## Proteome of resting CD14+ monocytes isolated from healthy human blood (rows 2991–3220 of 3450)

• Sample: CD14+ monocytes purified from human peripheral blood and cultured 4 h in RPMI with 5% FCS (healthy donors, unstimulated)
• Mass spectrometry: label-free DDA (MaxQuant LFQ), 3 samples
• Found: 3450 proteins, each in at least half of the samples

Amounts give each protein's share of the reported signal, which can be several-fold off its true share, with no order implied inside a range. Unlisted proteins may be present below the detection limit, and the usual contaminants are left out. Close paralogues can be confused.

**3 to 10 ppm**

| gene | description |
| --- | --- |
| A0A0G2JPR5 |  |
| AAMDC | Mth938 domain-containing protein |
| ACADS | Short-chain specific acyl-CoA dehydrogenase, mitochondrial |
| ADAM10 | Disintegrin and metalloproteinase domain-containing protein 10 |
| ADO | 2-aminoethanethiol dioxygenase |
| AKT1S1 | Proline-rich AKT1 substrate 1 |
| AQR | RNA helicase aquarius |
| ARHGEF11 | Rho guanine nucleotide exchange factor 11 |
| ARID1B | AT-rich interactive domain-containing protein 1B |
| ATXN1 | Ataxin-1 |
| BAG4 | BAG family molecular chaperone regulator 4 |
| BAZ1A | Bromodomain adjacent to zinc finger domain protein 1A |
| BDH1 | D-beta-hydroxybutyrate dehydrogenase, mitochondrial |
| BDH2 | Dehydrogenase/reductase SDR family member 6 |
| BECN1 | Beclin-1 |
| BIRC6 | Dual E2 ubiquitin-conjugating enzyme/E3 ubiquitin-protein ligase BIRC6 |
| BLOC1S4 | Biogenesis of lysosome-related organelles complex 1 subunit 4 |
| BNIP2 | BCL2/adenovirus E1B 19 kDa protein-interacting protein 2 |
| BORCS5 | BLOC-1-related complex subunit 5 |
| BPTF | Nucleosome-remodeling factor subunit BPTF |
| BYSL | Bystin |
| CARD6 | Caspase recruitment domain-containing protein 6 |
| CARD8 | Caspase recruitment domain-containing protein 8 |
| CASP6 | Caspase-6 |
| CASP9 | Caspase-9 |
| CCDC86 | Coiled-coil domain-containing protein 86 |
| CCDC97 | Coiled-coil domain-containing protein 97 |
| CD93 | Complement component C1q receptor |
| CDC42EP3 | Cdc42 effector protein 3 |
| CDK13 | Cyclin-dependent kinase 13 |
| CEBPD | CCAAT/enhancer-binding protein delta |
| CENPC | Centromere protein C |
| CEP290 | Centrosomal protein of 290 kDa |
| CHMP3 | Charged multivesicular body protein 3 |
| CIB1 | Calcium and integrin-binding protein 1 |
| CMPK2 | UMP-CMP kinase 2, mitochondrial |
| COMMD5 | COMM domain-containing protein 5 |
| COX20 | Cytochrome c oxidase assembly protein COX20, mitochondrial |
| CRK | Adapter molecule crk |
| CRYBG3 | Very large A-kinase anchor protein |
| CSF2RA | Granulocyte-macrophage colony-stimulating factor receptor subunit alpha |
| CTPS1 | CTP synthase 1 |
| CTR9 | RNA polymerase-associated protein CTR9 homolog |
| CUTC | Copper homeostasis protein cutC homolog |
| CWC22 | Pre-mRNA-splicing factor CWC22 homolog |
| CYB5A | Cytochrome b5 |
| CYB5R4 | Cytochrome b5 reductase 4 |
| CYP27A1 | Sterol 26-hydroxylase, mitochondrial |
| DDX55 | ATP-dependent RNA helicase DDX55 |
| DLGAP4 | Disks large-associated protein 4 |
| DMXL2 | DmX-like protein 2 |
| DNAJC11 | DnaJ homolog subfamily C member 11 |
| DUSP23 | Dual specificity protein phosphatase 23 |
| DYNLL2 | Dynein light chain 2, cytoplasmic |
| EIF2B2 | Translation initiation factor eIF2B subunit beta |
| EMC1 | ER membrane protein complex subunit 1 |
| EP300 | Histone acetyltransferase p300 |
| F8A1 | 40-kDa huntingtin-associated protein |
| FAM76B | Protein FAM76B |
| FDX1 | Adrenodoxin, mitochondrial |
| FLAD1 | FAD synthase |
| FYN | Tyrosine-protein kinase Fyn |
| GADD45GIP1 | Large ribosomal subunit protein mL64 |
| GAPT | Protein GAPT |
| GAR1 | H/ACA ribonucleoprotein complex subunit 1 |
| GEMIN5 | Gem-associated protein 5 |
| GHDC | GH3 domain-containing protein |
| GLIPR1 | Glioma pathogenesis-related protein 1 |
| GLUL | Glutamine synthetase |
| GSK3B | Glycogen synthase kinase-3 beta |
| GSTZ1 | Maleylacetoacetate isomerase |
| GTPBP4 | GTP-binding protein 4 |
| H6PD | GDH/6PGL endoplasmic bifunctional protein |
| HAT1 | Histone acetyltransferase type B catalytic subunit |
| HMBS | Porphobilinogen deaminase |
| HMG20A | High mobility group protein 20A |
| HSPA14 | Heat shock 70 kDa protein 14 |
| IAH1 | Isoamyl acetate-hydrolyzing esterase 1 homolog |
| IFNGR1 | Interferon gamma receptor 1 |
| IGFBP2 | Insulin-like growth factor-binding protein 2 |
| IKBIP | Inhibitor of nuclear factor kappa-B kinase-interacting protein |
| ING1 | Inhibitor of growth protein 1 |
| INTS3 | Integrator complex subunit 3 |
| IRAG2 | Inositol 1,4,5-triphosphate receptor associated 2 |
| IRF9 | Interferon regulatory factor 9 |
| JMJD6 | Bifunctional arginine demethylase and lysyl-hydroxylase JMJD6 |
| KIAA0930 | Uncharacterized protein KIAA0930 |
| KLC4 | Kinesin light chain 4 |
| KLF4 | Krueppel-like factor 4 |
| KRI1 | Protein KRI1 homolog |
| LAGE3 | EKC/KEOPS complex subunit LAGE3 |
| LAS1L | Ribosomal biogenesis protein LAS1L |
| LGALSL | Galectin-related protein |
| LUC7L | Putative RNA-binding protein Luc7-like 1 |
| LZTFL1 | Leucine zipper transcription factor-like protein 1 |
| MAFG | Transcription factor MafG |
| MAP3K5 | Mitogen-activated protein kinase kinase kinase 5 |
| MAST3 | Microtubule-associated serine/threonine-protein kinase 3 |
| MCTS1 | Malignant T-cell-amplified sequence 1 |
| MED22 | Mediator of RNA polymerase II transcription subunit 22 |
| MED24 | Mediator of RNA polymerase II transcription subunit 24 |
| MED8 | Mediator of RNA polymerase II transcription subunit 8 |
| METTL3 | N(6)-adenosine-methyltransferase catalytic subunit METTL3 |
| Mgu | Uroporphyrinogen-III synthase |
| MLKL | Mixed lineage kinase domain-like protein |
| MMUT | Methylmalonyl-CoA mutase, mitochondrial |
| MPLKIP | M-phase-specific PLK1-interacting protein |
| MRPL17 | Large ribosomal subunit protein bL17m |
| MRPL19 | Large ribosomal subunit protein bL19m |
| MRPL30 | Large ribosomal subunit protein uL30m |
| MRPL41 | Large ribosomal subunit protein mL41 |
| MRPL46 | Large ribosomal subunit protein mL46 |
| MRPS17 | Small ribosomal subunit protein uS17m |
| MRPS30 | Large ribosomal subunit protein mL65 |
| MRPS7 | Small ribosomal subunit protein uS7m |
| MSH2 | DNA mismatch repair protein Msh2 |
| MYD88 | Myeloid differentiation primary response protein MyD88 |
| MZT1 | Mitotic-spindle organizing protein 1 |
| NAGA | Alpha-N-acetylgalactosaminidase |
| NCOA5 | Nuclear receptor coactivator 5 |
| NDUFA12 | NADH dehydrogenase [ubiquinone] 1 alpha subcomplex subunit 12 |
| NEDD1 | Protein NEDD1 |
| NELFCD | Negative elongation factor C/D |
| NFATC2IP | NFATC2-interacting protein |
| NFE2 | Transcription factor NF-E2 45 kDa subunit |
| NFKB2 | Nuclear factor NF-kappa-B p100 subunit |
| NHLRC2 | NHL repeat-containing protein 2 |
| NMRAL1 | NmrA-like family domain-containing protein 1 |
| NOTCH2 | Neurogenic locus notch homolog protein 2 |
| NUP160 | Nuclear pore complex protein Nup160 |
| OAS2 | 2'-5'-oligoadenylate synthase 2 |
| OGFRL1 | Opioid growth factor receptor-like protein 1 |
| OSBPL1A | Oxysterol-binding protein-related protein 1 |
| OSGEP | tRNA N6-adenosine threonylcarbamoyltransferase |
| OTUD4 | OTU domain-containing protein 4 |
| PAG1 | Phosphoprotein associated with glycosphingolipid-enriched microdomains 1 |
| PCCB | Propionyl-CoA carboxylase beta chain, mitochondrial |
| PES1 | Pescadillo homolog |
| PEX14 | Peroxisomal membrane protein PEX14 |
| PGM3 | Phosphoacetylglucosamine mutase |
| PHF6 | PHD finger protein 6 |
| PIK3C3 | Phosphatidylinositol 3-kinase catalytic subunit type 3 |
| PITHD1 | PITH domain-containing protein 1 |
| POLD1 | DNA polymerase delta catalytic subunit |
| POLE4 | DNA polymerase epsilon subunit 4 |
| POLR2F | DNA-directed RNA polymerases I, II, and III subunit RPABC2 |
| PPIL2 | RING-type E3 ubiquitin-protein ligase PPIL2 |
| PPME1 | Protein phosphatase methylesterase 1 |
| PPP1R11 | E3 ubiquitin-protein ligase PPP1R11 |
| PPP3R1 | Calcineurin subunit B type 1 |
| PRKD2 | Serine/threonine-protein kinase D2 |
| RAB18 | Ras-related protein Rab-18 |
| RABGEF1 | Rab5 GDP/GTP exchange factor |
| RAF1 | RAF proto-oncogene serine/threonine-protein kinase |
| RAPGEF1 | Rap guanine nucleotide exchange factor 1 |
| RBM27 | RNA-binding protein 27 |
| RBM6 | RNA-binding protein 6 |
| RDH11 | Retinol dehydrogenase 11 |
| RDH14 | Retinol dehydrogenase 14 |
| RELA | Transcription factor p65 |
| REXO2 | Oligoribonuclease, mitochondrial |
| RFC5 | Replication factor C subunit 5 |
| RIN1 | Ras and Rab interactor 1 |
| RING1 | E3 ubiquitin-protein ligase RING1 |
| RNF114 | E3 ubiquitin-protein ligase RNF114 |
| RNF13 | E3 ubiquitin-protein ligase RNF13 |
| RNF181 | E3 ubiquitin-protein ligase RNF181 |
| RRM2B | Ribonucleoside-diphosphate reductase subunit M2 B |
| RSRC2 | Arginine/serine-rich coiled-coil protein 2 |
| SAMD9 | Sterile alpha motif domain-containing protein 9 |
| SAP30BP | SAP30-binding protein |
| SDAD1 | Protein SDA1 homolog |
| SDE2 | Splicing regulator SDE2 |
| SDR39U1 | Epimerase family protein SDR39U1 |
| SEC11A | Signal peptidase complex catalytic subunit SEC11A |
| SEC24A | Protein transport protein Sec24A |
| SENP1 | Sentrin-specific protease 1 |
| SFXN2 | Sideroflexin-2 |
| SGSH | N-sulphoglucosamine sulphohydrolase |
| SH2D3C | SH2 domain-containing protein 3C |
| SHOC2 | Leucine-rich repeat protein SHOC-2 |
| SIGLEC5 | Sialic acid-binding Ig-like lectin 5 |
| SKIC2 | Superkiller complex protein 2 |
| SLC9A9 | Sodium/hydrogen exchanger 9 |
| SNX11 | Sorting nexin-11 |
| SORL1 | Sortilin-related receptor |
| SP4 | Transcription factor Sp4 |
| SSNA1 | Microtubule nucleation factor SSNA1 |
| TAB1 | TGF-beta-activated kinase 1 and MAP3K7-binding protein 1 |
| TANK | TRAF family member-associated NF-kappa-B activator |
| TAP2 | Antigen peptide transporter 2 |
| TAX1BP3 | Tax1-binding protein 3 |
| TBC1D2B | TBC1 domain family member 2B |
| TDRD7 | Tudor domain-containing protein 7 |
| TECPR1 | Tectonin beta-propeller repeat-containing protein 1 |
| THUMPD3 | tRNA (guanine(6)-N(2))-methyltransferase THUMP3 |
| TMED2 | Transmembrane emp24 domain-containing protein 2 |
| TMEM192 | Transmembrane protein 192 |
| TMF1 | TATA element modulatory factor |
| TOR2A | Torsin-2A |
| TPK1 | Thiamine pyrophosphokinase 1 |
| TPST2 | Protein-tyrosine sulfotransferase 2 |
| TRABD | TraB domain-containing protein |
| TREX1 | Three-prime repair exonuclease 1 |
| TRIP13 | Pachytene checkpoint protein 2 homolog |
| TSC2 | Tuberin |
| TSPO | Translocator protein |
| TTC4 | Tetratricopeptide repeat protein 4 |
| TTF2 | Transcription termination factor 2 |
| TUBB2A | Tubulin beta-2A chain |
| UBAC2 | Ubiquitin-associated domain-containing protein 2 |
| UBAP2 | Ubiquitin-associated protein 2 |
| UBE2G2 | Ubiquitin-conjugating enzyme E2 G2 |
| UBE2R2 | Ubiquitin-conjugating enzyme E2 R2 |
| UBL4A | Ubiquitin-like protein 4A |
| UBLCP1 | Ubiquitin-like domain-containing CTD phosphatase 1 |
| UBR5 | E3 ubiquitin-protein ligase UBR5 |
| UGDH | UDP-glucose 6-dehydrogenase |
| UMAD1 | UBAP1-MVB12-associated (UMA)-domain containing protein 1 |
| UPF2 | Regulator of nonsense transcripts 2 |
| VAMP5 | Vesicle-associated membrane protein 5 |
| VPS33A | Vacuolar protein sorting-associated protein 33A |
| VPS37A | Vacuolar protein sorting-associated protein 37A |
| VPS52 | Vacuolar protein sorting-associated protein 52 homolog |
| WDR11 | WD repeat-containing protein 11 |
| WDR81 | WD repeat-containing protein 81 |
| YARS2 | Tyrosine--tRNA ligase, mitochondrial |
| ZC3HC1 | Zinc finger C3HC-type protein 1 |
| ZMAT2 | Zinc finger matrin-type protein 2 |
| ZNF830 | Zinc finger protein 830 |